== Arf-GAP with coiled-coil, ANK repeat and PH domain-containing protein (Acap3), Mus musculus ==

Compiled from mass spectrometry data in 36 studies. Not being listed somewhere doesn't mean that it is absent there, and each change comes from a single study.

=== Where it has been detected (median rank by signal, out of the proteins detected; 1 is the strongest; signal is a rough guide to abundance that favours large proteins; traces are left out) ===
* liver sinusoidal endothelial cells	#2500 of 6500 (1 study)
* MIN6 cells	#3200 of 8300 (1 study)
* striatum	#3200 of 7800 (1 study)
* cerebral cortex	#3500 of 6800 (2 studies)
* prefrontal cortex	#3100 of 5500 (2 studies, 3000 to 3200)
* hippocampal neurons	#4100 of 7300 (2 studies, 3500 to 4700)
* cerebellum	#4000 of 6900 (1 study)
* hippocampus	#4000 of 6700 (7 studies, 1300 to 4800)
* primary neurons	#4800 of 9200 (1 study)
* cortical neurons	#4000 of 6500 (4 studies, 3300 to 4700)
* brain	#4100 of 6300 (4 studies, 3600 to 4500)
* thalamus	#4800 of 8800 (1 study)
* mini-oocytes	#4100 of 6000 (1 study)
* C2C12 cells	#4500 of 7200 (1 study)
* glomeruli	#6500 of 9700 (1 study)

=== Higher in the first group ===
* mouse EPP2 pancreatic cancer cells with doxycycline-induced Cas9 | Elp3 knockout vs control, both with 50 nM rapamycin | 1.6x (n=5)

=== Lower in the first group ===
* mouse embryonic fibroblasts and early iPSC colonies during reprogramming with Yamanaka factors | CYLD-deficient vs wild-type, day 3 of reprogramming | 2x (n=3)
* cultured primary mouse mast cells | IL-4 vs untreated | 1.7x (n=4)
* cultured primary mouse mast cells | IgE and IL-4 vs untreated | 1.7x (n=4)
* cultured primary mouse mast cells | IgE and IL-33 vs untreated | 1.6x (n=4)
* cultured primary mouse mast cells | IL-4 and IL-33 vs untreated | 1.6x (n=4)
* cultured primary mouse mast cells | IgE, IL-4 and IL-33 vs untreated | 2.3x (n=4)

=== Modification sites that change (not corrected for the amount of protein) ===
* S379 phosphorylation (A2ADA6): mouse embryonic stem cells grown in SILAC medium | etoposide (0.5 µM, 4 h) vs untreated | 1.5x lower (n=2)
* S379 phosphorylation (A2ADA6): hippocampus of adult male C57BL/6N mice | pilocarpine-induced status epilepticus vs mock treatment, both 24 h after, diazepam given to both | 1.3x lower (n=4)
* S381 phosphorylation (A2ADA6): hippocampus of adult male C57BL/6N mice | pilocarpine-induced status epilepticus vs mock treatment, both 4 h after, diazepam given to both | 1.4x lower (n=4)
* S384 phosphorylation (A2ADA6): cultured hippocampal neurons from mouse embryos (DIV21) | high KCl (56 mM, 5 min) vs low KCl (5.6 mM, 5 min) | 1.7x higher (n=4)
* S387 phosphorylation (A2ADA6): hippocampus of adult male C57BL/6N mice | pilocarpine-induced status epilepticus vs mock treatment, both 4 h after, diazepam given to both | 1.3x lower (n=4)